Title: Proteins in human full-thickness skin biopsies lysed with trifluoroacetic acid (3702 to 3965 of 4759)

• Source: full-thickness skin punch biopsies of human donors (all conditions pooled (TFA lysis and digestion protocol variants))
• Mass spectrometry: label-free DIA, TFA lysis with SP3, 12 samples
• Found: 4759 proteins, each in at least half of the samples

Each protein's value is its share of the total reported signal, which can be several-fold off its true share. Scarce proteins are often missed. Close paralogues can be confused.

• NSMAF – Protein FAN	5.4 ppm
• ABCF2 – ATP-binding cassette sub-family F member 2	5.4 ppm
• MMAA – Methylmalonic aciduria type A protein, mitochondrial	5.4 ppm
• ACOX3 – Peroxisomal acyl-coenzyme A oxidase 3	5.4 ppm
• TRRAP – Transformation/transcription domain-associated protein	5.4 ppm
• CYGB – Cytoglobin	5.4 ppm
• ENG – Endoglin	5.4 ppm
• MRPS22 – Small ribosomal subunit protein mS22	5.4 ppm
• SEC62 – Translocation protein SEC62	5.4 ppm
• MTIF2 – Translation initiation factor IF-2, mitochondrial	5.4 ppm
• STXBP1 – Syntaxin-binding protein 1	5.4 ppm
• EFR3A – Protein EFR3 homolog A	5.4 ppm
• RBBP5 – Retinoblastoma-binding protein 5	5.3 ppm
• PSPH – Phosphoserine phosphatase	5.3 ppm
• SGCB – Beta-sarcoglycan	5.3 ppm
• CRNKL1 – Crooked neck-like protein 1	5.3 ppm
• TMCO1 – Calcium load-activated calcium channel	5.3 ppm
• NUDT19 – Acyl-coenzyme A diphosphatase NUDT19	5.3 ppm
• OSBPL2 – Oxysterol-binding protein-related protein 2	5.3 ppm
• SLAIN2 – SLAIN motif-containing protein 2	5.3 ppm
• PRKAB1 – 5'-AMP-activated protein kinase subunit beta-1	5.3 ppm
• NUP35 – Nucleoporin NUP35	5.3 ppm
• MPDU1 – Mannose-P-dolichol utilization defect 1 protein	5.3 ppm
• MAP3K6 – Mitogen-activated protein kinase kinase kinase 6	5.3 ppm
• PI4K2A – Phosphatidylinositol 4-kinase type 2-alpha	5.3 ppm
• TFCP2 – Alpha-globin transcription factor CP2	5.3 ppm
• TUBGCP2 – Gamma-tubulin complex component 2	5.3 ppm
• RAB4B – Ras-related protein Rab-4B	5.3 ppm
• VPS50 – Syndetin	5.2 ppm
• GPR89A/GPR89B – Golgi pH regulator A	5.2 ppm
• NOSIP – Nitric oxide synthase-interacting protein	5.2 ppm
• SARS2 – Serine--tRNA ligase, mitochondrial	5.2 ppm
• HBQ1 – Hemoglobin subunit theta-1	5.2 ppm
• TBCE – Tubulin-specific chaperone E	5.2 ppm
• WDR18 – WD repeat-containing protein 18	5.2 ppm
• MRPL41 – Large ribosomal subunit protein mL41	5.2 ppm
• WDR47 – WD repeat-containing protein 47	5.2 ppm
• ACP2 – Lysosomal acid phosphatase	5.2 ppm
• ILKAP – Integrin-linked kinase-associated serine/threonine phosphatase 2C	5.2 ppm
• TLE3 – Transducin-like enhancer protein 3	5.2 ppm
• IRAK4 – Interleukin-1 receptor-associated kinase 4	5.1 ppm
• DNAJC7 – DnaJ homolog subfamily C member 7	5.1 ppm
• DDX27 – Probable ATP-dependent RNA helicase DDX27	5.1 ppm
• POLR2L – DNA-directed RNA polymerases I, II, and III subunit RPABC5	5.1 ppm
• PANK4 – 4'-phosphopantetheine phosphatase	5.1 ppm
• JAGN1 – Protein jagunal homolog 1	5.1 ppm
• NUDT16L1 – Tudor-interacting repair regulator protein	5.1 ppm
• ITSN1 – Intersectin-1	5.1 ppm
• TBL2 – Transducin beta-like protein 2	5.1 ppm
• GTF3C3 – General transcription factor 3C polypeptide 3	5.1 ppm
• RTN1 – Reticulon-1	5.1 ppm
• GK – Glycerol kinase	5.1 ppm
• NUP58 – Nucleoporin p58/p45	5.1 ppm
• DNAJB2 – DnaJ homolog subfamily B member 2	5.1 ppm
• QRICH1 – Transcriptional regulator QRICH1	5.1 ppm
• RPS6KA5 – Ribosomal protein S6 kinase alpha-5	5 ppm
• EXOSC2 – Exosome complex component RRP4	5 ppm
• DHX16 – Pre-mRNA-splicing factor ATP-dependent RNA helicase DHX16	5 ppm
• TBC1D10A – TBC1 domain family member 10A	5 ppm
• ARHGAP12 – Rho GTPase-activating protein 12	5 ppm
• PAWR – PRKC apoptosis WT1 regulator protein	5 ppm
• SUPT6H – Transcription elongation factor SPT6	5 ppm
• STX6 – Syntaxin-6	5 ppm
• GTF3C5 – General transcription factor 3C polypeptide 5	5 ppm
• GAPVD1 – GTPase-activating protein and VPS9 domain-containing protein 1	5 ppm
• GTF3C4 – General transcription factor 3C polypeptide 4	5 ppm
• NDUFB7 – NADH dehydrogenase [ubiquinone] 1 beta subcomplex subunit 7	5 ppm
• KRR1 – KRR1 small subunit processome component homolog	5 ppm
• UBE2R2 – Ubiquitin-conjugating enzyme E2 R2	5 ppm
• FRYL – Protein furry homolog-like	5 ppm
• NUBPL – Iron-sulfur cluster transfer protein NUBPL	5 ppm
• CLPB – Mitochondrial disaggregase	5 ppm
• ZC3H11A – Zinc finger CCCH domain-containing protein 11A	5 ppm
• IGKV2-28/IGKV2D-28 – Immunoglobulin kappa variable 2-28	5 ppm
• VCPIP1 – Deubiquitinating protein VCPIP1	5 ppm
• TRNT1 – CCA tRNA nucleotidyltransferase 1, mitochondrial	4.9 ppm
• SYK – Tyrosine-protein kinase SYK	4.9 ppm
• AAAS – Aladin	4.9 ppm
• TSPAN9 – Tetraspanin-9	4.9 ppm
• CBFB – Core-binding factor subunit beta	4.9 ppm
• RABGAP1 – Rab GTPase-activating protein 1	4.9 ppm
• RPP30 – Ribonuclease P protein subunit p30	4.9 ppm
• COA3 – Cytochrome c oxidase assembly factor 3 homolog, mitochondrial	4.9 ppm
• MRPS2 – Small ribosomal subunit protein uS2m	4.9 ppm
• FRZB – Secreted frizzled-related protein 3	4.9 ppm
• PLCG2 – 1-phosphatidylinositol 4,5-bisphosphate phosphodiesterase gamma-2	4.9 ppm
• SNX21 – Sorting nexin-21	4.9 ppm
• APOO – MICOS complex subunit MIC26	4.9 ppm
• IMPACT – Protein IMPACT	4.9 ppm
• CLPTM1L – Lipid scramblase CLPTM1L	4.9 ppm
• MRPS9 – Small ribosomal subunit protein uS9m	4.9 ppm
• MAT1A – S-adenosylmethionine synthase isoform type-1	4.9 ppm
• CDC73 – Parafibromin	4.9 ppm
• TBCC – Tubulin-specific chaperone C	4.9 ppm
• MPZL1 – Myelin protein zero-like protein 1	4.8 ppm
• MIOS – GATOR2 complex protein MIOS	4.8 ppm
• FAM114A2 – Protein FAM114A2	4.8 ppm
• OGFR – Opioid growth factor receptor	4.8 ppm
• ATP7A – Copper-transporting ATPase 1	4.8 ppm
• CALCOCO1 – Calcium-binding and coiled-coil domain-containing protein 1	4.8 ppm
• MRPS5 – Small ribosomal subunit protein uS5m	4.8 ppm
• RAB11FIP1 – Rab11 family-interacting protein 1	4.8 ppm
• NFIA – Nuclear factor 1 A-type	4.8 ppm
• NDUFA3 – NADH dehydrogenase [ubiquinone] 1 alpha subcomplex subunit 3	4.8 ppm
• TLR3 – Toll-like receptor 3	4.8 ppm
• ZSWIM8 – Zinc finger SWIM domain-containing protein 8	4.8 ppm
• TMEM19 – Transmembrane protein 19	4.8 ppm
• IRGQ – Immunity-related GTPase family Q protein	4.8 ppm
• PHLDA3 – Pleckstrin homology-like domain family A member 3	4.8 ppm
• CSTF3 – Cleavage stimulation factor subunit 3	4.8 ppm
• TIMM13 – Mitochondrial import inner membrane translocase subunit Tim13	4.8 ppm
• GNPAT – Dihydroxyacetone phosphate acyltransferase	4.7 ppm
• MRPS23 – Small ribosomal subunit protein mS23	4.7 ppm
• SCYL2 – SCY1-like protein 2	4.7 ppm
• SPG21 – Maspardin	4.7 ppm
• FXR1 – RNA-binding protein FXR1	4.7 ppm
• HDAC7 – Histone deacetylase 7	4.7 ppm
• SHOC2 – Leucine-rich repeat protein SHOC-2	4.7 ppm
• LMAN2L – VIP36-like protein	4.7 ppm
• BMS1 – Ribosome biogenesis protein BMS1 homolog	4.7 ppm
• WDR43 – WD repeat-containing protein 43	4.7 ppm
• ITCH – E3 ubiquitin-protein ligase Itchy homolog	4.7 ppm
• ELP1 – Elongator complex protein 1	4.7 ppm
• TSR1 – Pre-rRNA-processing protein TSR1 homolog	4.7 ppm
• SIDT2 – SID1 transmembrane family member 2	4.7 ppm
• AKR1B10 – Aldo-keto reductase family 1 member B10	4.7 ppm
• LIPA – Lysosomal acid lipase/cholesteryl ester hydrolase	4.6 ppm
• MRPL13 – Large ribosomal subunit protein uL13m	4.6 ppm
• FAS – Tumor necrosis factor receptor superfamily member 6	4.6 ppm
• PIK3CB – Phosphatidylinositol 4,5-bisphosphate 3-kinase catalytic subunit beta isoform	4.6 ppm
• PRKAR2B – cAMP-dependent protein kinase type II-beta regulatory subunit	4.6 ppm
• DARS2 – Aspartate--tRNA ligase, mitochondrial	4.6 ppm
• MAN2A1 – Alpha-mannosidase 2	4.6 ppm
• IFIT5 – Interferon-induced protein with tetratricopeptide repeats 5	4.6 ppm
• CRTAP – Cartilage-associated protein	4.6 ppm
• IDUA – Alpha-L-iduronidase	4.6 ppm
• HMCES – Abasic site processing protein HMCES	4.6 ppm
• BCKDK – Branched-chain alpha-ketoacid dehydrogenase kinase	4.6 ppm
• C2CD5 – C2 domain-containing protein 5	4.6 ppm
• CAP2 – Adenylyl cyclase-associated protein 2	4.6 ppm
• PCBD2 – Pterin-4-alpha-carbinolamine dehydratase 2	4.6 ppm
• PDPK1 – 3-phosphoinositide-dependent protein kinase 1	4.6 ppm
• RPTOR – Regulatory-associated protein of mTOR	4.6 ppm
• SMAP – Small acidic protein	4.6 ppm
• EPB41L5 – Band 4.1-like protein 5	4.6 ppm
• SYNPO2 – Synaptopodin-2	4.6 ppm
• SLC25A40 – Mitochondrial glutathione transporter SLC25A40	4.6 ppm
• COQ5 – 2-methoxy-6-polyprenyl-1,4-benzoquinol methylase, mitochondrial	4.5 ppm
• FLAD1 – FAD synthase	4.5 ppm
• SLIRP – SRA stem-loop-interacting RNA-binding protein, mitochondrial	4.5 ppm
• ATOX1 – Copper transport protein ATOX1	4.5 ppm
• FIP1L1 – Pre-mRNA 3'-end-processing factor FIP1	4.5 ppm
• DAP3 – Small ribosomal subunit protein mS29	4.5 ppm
• THBS2 – Thrombospondin-2	4.5 ppm
• SIRT2 – NAD-dependent protein deacetylase sirtuin-2	4.5 ppm
• IL36RN – Interleukin-36 receptor antagonist protein	4.5 ppm
• CDK4 – Cyclin-dependent kinase 4	4.5 ppm
• NELFE – Negative elongation factor E	4.5 ppm
• DNAJB6 – DnaJ homolog subfamily B member 6	4.5 ppm
• KBTBD11 – Kelch repeat and BTB domain-containing protein 11	4.5 ppm
• RCOR1 – REST corepressor 1	4.5 ppm
• MGAT1 – Alpha-1,3-mannosyl-glycoprotein 2-beta-N-acetylglucosaminyltransferase	4.5 ppm
• VIPAS39 – Spermatogenesis-defective protein 39 homolog	4.4 ppm
• RETREG3 – Reticulophagy regulator 3	4.4 ppm
• TRAPPC12 – Trafficking protein particle complex subunit 12	4.4 ppm
• TBCD – Tubulin-specific chaperone D	4.4 ppm
• KEAP1 – Kelch-like ECH-associated protein 1	4.4 ppm
• DNAJC5 – DnaJ homolog subfamily C member 5	4.4 ppm
• RNF123 – E3 ubiquitin-protein ligase RNF123	4.4 ppm
• MRPS28 – Small ribosomal subunit protein bS1m	4.3 ppm
• MRPS14 – Small ribosomal subunit protein uS14m	4.3 ppm
• ADGRG1 – Adhesion G-protein coupled receptor G1	4.3 ppm
• STXBP5 – Syntaxin-binding protein 5	4.3 ppm
• MSH6 – DNA mismatch repair protein Msh6	4.3 ppm
• LYAR – Cell growth-regulating nucleolar protein	4.3 ppm
• MSH3 – DNA mismatch repair protein Msh3	4.3 ppm
• PELP1 – Proline-, glutamic acid- and leucine-rich protein 1	4.3 ppm
• MAX – Protein max	4.3 ppm
• VIRMA – Protein virilizer homolog	4.3 ppm
• IFT27 – Intraflagellar transport protein 27 homolog	4.3 ppm
• OSGEP – tRNA N6-adenosine threonylcarbamoyltransferase	4.3 ppm
• GTF3C1 – General transcription factor 3C polypeptide 1	4.3 ppm
• PLD2 – Phospholipase D2	4.2 ppm
• CDS2 – Phosphatidate cytidylyltransferase 2	4.2 ppm
• ERGIC2 – Endoplasmic reticulum-Golgi intermediate compartment protein 2	4.2 ppm
• LDB1/LDB2 – LIM domain-binding protein 1	4.2 ppm
• SEC24D – Protein transport protein Sec24D	4.2 ppm
• CUTC – Copper homeostasis protein cutC homolog	4.2 ppm
• FHIP1A – FHF complex subunit HOOK-interacting protein 1A	4.2 ppm
• KAT7 – Histone acetyltransferase KAT7	4.2 ppm
• PPP6R3 – Serine/threonine-protein phosphatase 6 regulatory subunit 3	4.2 ppm
• RPF2 – Ribosome production factor 2 homolog	4.2 ppm
• AARS2 – Alanine--tRNA ligase, mitochondrial	4.2 ppm
• HYPK – Huntingtin-interacting protein K	4.2 ppm
• SEC24A – Protein transport protein Sec24A	4.2 ppm
• ASCC1 – Activating signal cointegrator 1 complex subunit 1	4.2 ppm
• TRIP12 – E3 ubiquitin-protein ligase TRIP12	4.2 ppm
• CARS2 – Probable cysteine--tRNA ligase, mitochondrial	4.2 ppm
• FHIT – Bis(5'-adenosyl)-triphosphatase	4.2 ppm
• TXNL4A – Thioredoxin-like protein 4A	4.2 ppm
• CROT – Peroxisomal carnitine O-octanoyltransferase	4.2 ppm
• NXN – Nucleoredoxin	4.2 ppm
• CA3 – Carbonic anhydrase 3	4.2 ppm
• PHYKPL – 5-phosphohydroxy-L-lysine phospho-lyase	4.1 ppm
• ARL2 – ADP-ribosylation factor-like protein 2	4.1 ppm
• PUM3 – Pumilio homolog 3	4.1 ppm
• RNASE3 – Eosinophil cationic protein	4.1 ppm
• KDM1A – Lysine-specific histone demethylase 1A	4.1 ppm
• SREK1 – Splicing regulatory glutamine/lysine-rich protein 1	4.1 ppm
• VPS11 – Vacuolar protein sorting-associated protein 11 homolog	4.1 ppm
• RBCK1 – RanBP-type and C3HC4-type zinc finger-containing protein 1	4.1 ppm
• BECN1 – Beclin-1	4.1 ppm
• UBQLN2 – Ubiquilin-2	4.1 ppm
• SAP30BP – SAP30-binding protein	4.1 ppm
• ATM – Serine-protein kinase ATM	4.1 ppm
• PARD3 – Partitioning defective 3 homolog	4.1 ppm
• ADNP – Activity-dependent neuroprotector homeobox protein	4.1 ppm
• PPP1R8 – Nuclear inhibitor of protein phosphatase 1	4.1 ppm
• MAP2K6 – Dual specificity mitogen-activated protein kinase kinase 6	4.1 ppm
• TOR1A – Torsin-1A	4.1 ppm
• ARHGEF10 – Rho guanine nucleotide exchange factor 10	4.1 ppm
• PPP1R18 – Phostensin	4.1 ppm
• PLA2G4E – Cytosolic phospholipase A2 epsilon	4.1 ppm
• BCL7C – B-cell CLL/lymphoma 7 protein family member C	4.1 ppm
• VPS39 – Vam6/Vps39-like protein	4.1 ppm
• CDK2 – Cyclin-dependent kinase 2	4.1 ppm
• FCHO2 – F-BAR domain only protein 2	4.1 ppm
• STK4 – Serine/threonine-protein kinase 4	4.1 ppm
• SH3RF2 – E3 ubiquitin-protein ligase SH3RF2	4.1 ppm
• MRPL44 – Large ribosomal subunit protein mL44	4 ppm
• NUDT15 – Nucleotide triphosphate diphosphatase NUDT15	4 ppm
• MAP4K5 – Mitogen-activated protein kinase kinase kinase kinase 5	4 ppm
• PPP4R1 – Serine/threonine-protein phosphatase 4 regulatory subunit 1	4 ppm
• SMAD1 – Mothers against decapentaplegic homolog 1	4 ppm
• ARMC1 – Armadillo repeat-containing protein 1	4 ppm
• RBM10 – RNA-binding protein 10	4 ppm
• DHX29 – ATP-dependent RNA helicase DHX29	4 ppm
• ADPGK – ADP-dependent glucokinase	4 ppm
• ECM2 – Extracellular matrix protein 2	4 ppm
• MMTAG2 – Multiple myeloma tumor-associated protein 2	4 ppm
• ZFYVE21 – Zinc finger FYVE domain-containing protein 21	4 ppm
• IRF3 – Interferon regulatory factor 3	4 ppm
• TP53I3 – Quinone oxidoreductase PIG3	3.9 ppm
• PRPF3 – U4/U6 small nuclear ribonucleoprotein Prp3	3.9 ppm
• PIGT – GPI-anchor transamidase component PIGT	3.9 ppm
• CIAO1 – Probable cytosolic iron-sulfur protein assembly protein CIAO1	3.9 ppm
• SETD3 – Actin-histidine N-methyltransferase	3.9 ppm
• TEX10 – Testis-expressed protein 10	3.9 ppm
• CCDC25 – Coiled-coil domain-containing protein 25	3.9 ppm
• GFRA1 – GDNF family receptor alpha-1	3.9 ppm
• RARS2 – Probable arginine--tRNA ligase, mitochondrial	3.9 ppm
• TOR1AIP2 – Torsin-1A-interacting protein 2	3.9 ppm
• HMCN1 – Hemicentin-1	3.9 ppm
• THOC6 – THO complex subunit 6	3.9 ppm
• SEMA4B – Semaphorin-4B	3.9 ppm
• COA7 – Cytochrome c oxidase assembly factor 7	3.9 ppm
• MLST8 – Target of rapamycin complex subunit LST8	3.9 ppm
• FGFR3 – Fibroblast growth factor receptor 3	3.9 ppm
• NUP85 – Nuclear pore complex protein Nup85	3.9 ppm
• MORC2 – ATPase MORC2	3.9 ppm
• TP53BP1 – TP53-binding protein 1	3.9 ppm
• MRPS35 – Small ribosomal subunit protein mS35	3.9 ppm
• MRPS18B – Small ribosomal subunit protein mS40	3.9 ppm
• DIP2A – Disco-interacting protein 2 homolog A	3.8 ppm